**A0A287RBR8, Uncharacterized protein, Hordeum vulgare**

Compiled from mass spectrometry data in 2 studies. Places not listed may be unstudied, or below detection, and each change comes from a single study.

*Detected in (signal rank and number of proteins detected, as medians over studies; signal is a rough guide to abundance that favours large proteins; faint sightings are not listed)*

- root | #500 of 1900 (1 study)
- shoot | #660 of 1800 (1 study)
- root tip | #1200 of 3900 (1 study)